== Homo sapiens TMEM19 Transmembrane protein 19 [Q96HH6] ==

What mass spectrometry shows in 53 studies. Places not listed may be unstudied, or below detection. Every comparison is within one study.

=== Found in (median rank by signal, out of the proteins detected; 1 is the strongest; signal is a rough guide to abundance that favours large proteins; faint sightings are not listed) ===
- jejunal enterocytes | #1700 of 6200 (1 study)
- PEO1 cells | #2100 of 6300 (1 study)
- hepatic stellate cells | #2200 of 6400 (1 study)
- jejunal mucosa | #2300 of 6400 (1 study)
- bone marrow plasma cells | #2600 of 5900 (1 study)
- BT-549 cells | #2800 of 7000 (1 study)
- valve interstitial cells | #3000 of 7600 (1 study)
- kidney | #2300 of 4500 (1 study)
- OV231 cells | #3000 of 7200 (1 study)
- hepatocytes | #2500 of 4800 (2 studies, 2000 to 3100)
- pericytes | #3100 of 6500 (1 study)
- OV81.2 cells | #3400 of 7200 (1 study)
- HEK293 cells | #3900 of 8600 (4 studies, 2400 to 5500)
- A673 cells | #3400 of 6300 (1 study)
- pancreatic islets | #3600 of 6900 (1 study)
- thoracic aorta | #3700 of 6800 (1 study)
- CD4+ T cells | #3900 of 7700 (1 study)
- liver sinusoidal endothelial cells | #3700 of 6800 (1 study)
- pericytes (Homo sapiens with Human immunodeficiency virus 1 with Severe acute respiratory syndrome coronavirus 2) | #3600 of 6500 (1 study)
- DAOY cells | #3800 of 7000 (1 study)
- iPSC-derived cortical neurons | #3100 of 4600 (1 study)
- exocrine pancreas | #3800 of 6700 (1 study)
- CD8+ CAR-T cells | #3800 of 6400 (1 study)
- pericytes (Homo sapiens with Severe acute respiratory syndrome coronavirus 2) | #3800 of 6500 (1 study)
- OVCAR-3 cells | #4100 of 7300 (1 study)
- MDA-MB-231 cells | #4300 of 8200 (2 studies, 3100 to 5500)
- PANC-1 cells | #4200 of 7600 (2 studies, 4100 to 4300)
- prostate cancer cells | #4800 of 9600 (1 study)
- Merkel cell carcinoma xenograft tumor (Homo sapiens with Mus musculus) | #5100 of 11000 (1 study)
- renal proximal tubular epithelial cells | #4000 of 6400 (1 study)
- HT-1080 cells | #4700 of 8900 (1 study)
- K029A cells | #4000 of 6300 (1 study)
- renal proximal tubular epithelial cells (Homo sapiens with BK polyomavirus) | #4100 of 6400 (1 study)
- proximal tubular epithelial cells | #4100 of 6400 (1 study)
- esophagus | #4000 of 6000 (1 study)
- T-REx-293 cells | #4900 of 8900 (1 study)
- kidney cortex | #4200 of 6200 (1 study)
- MM.1S cells | #4900 of 8300 (1 study)
- iPSC-derived macrophages | #5200 of 9100 (1 study)
- A549 cells | #5000 of 8100 (3 studies, 4200 to 5300)
- IMR-90 cells | #5300 of 8800 (1 study)
- gastric cancer cell lines | #4900 of 7500 (1 study)
- lung | #5700 of 9800 (2 studies, 5300 to 6100)
- WM239A cells | #4900 of 7100 (1 study)
- ARPE-19 cells | #5300 of 8300 (1 study)
- ovarian tumor | #5600 of 8900 (1 study)
- prefrontal cortex | #5600 of 8500 (1 study)
- mobilized peripheral blood CD34+ cells | #5600 of 8300 (1 study)

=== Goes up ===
- human A673 Ewing sarcoma cells; 3D culture vs 2D adherent culture, control shGFP cells: 1.4× (n=3)
- human ASC/TERT1 adipose-derived mesenchymal stem cells carrying an empty vector; osteogenic induction for 14 days vs growth medium (day 0), mock control cells: quantified only in mock day 14 (n=3)
- cultured human cells (FamC set); Torin plus ATR inhibitor vs Torin alone: 1.5× (n=4)
- proliferative early-passage human IMR90 lung fibroblasts; Inflachromene (5 days) vs untreated: quantified only in Inflachromene (n=3)
- proliferative early-passage human IMR90 lung fibroblasts; hydrogen peroxide (2 h, lysed 24 h later) vs untreated: 1.8× (n=3)
- human IMR90 lung fibroblasts; replicative senescent vs proliferative cells: 2.3× (n=4)
- human induced pluripotent stem cells differentiated into keratinocytes in culture; passage 0 vs day 17 of differentiation: 2.3× (n=5)
- human PANC-1 pancreatic cancer cells; RMC-7977 (168 h) vs DMSO: 1.5× (n=3)
- human ReNcell neural stem cells differentiated into neurons; day 18 vs day 0 of neuronal induction, 2D culture: 1.6× (n=2)
- human ReNcell neural stem cells differentiated into neurons; day 3 vs day 0 of neuronal induction, 3D culture: 1.6× (n=2)
- human ReNcell neural stem cells differentiated into neurons; day 8 vs day 0 of neuronal induction, 3D culture: 1.8× (n=2)
- human ReNcell neural stem cells differentiated into neurons; day 18 vs day 0 of neuronal induction, 3D culture: 2.4× (n=2)
- human SH-SY5Y neuroblastoma cells; FT671 vs DMSO, undifferentiated: 1.7× (n=3)

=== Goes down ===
- primary chronic lymphocytic leukemia B cells from peripheral blood of patients, cultured ex vivo; 48 h after BCR stimulation vs before stimulation: 1.7× (n=6)
- cultured human cells (FamC set); Torin vs DMSO: 1.3× (n=4)
- human induced pluripotent stem cells 201B7 vs human dermal fibroblasts HDF1388 in culture; iPSC 201B7 vs parental dermal fibroblasts: quantified only in Fibroblasts (n=3)

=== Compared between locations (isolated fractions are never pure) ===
- cortical brain tissue of healthy adult humans; isolated cerebral vessels vs bulk cortical tissue: 22× higher (n=4)
- Homo sapiens; liver sinusoidal endothelial cells vs hepatocytes: 5.8× lower (n=3)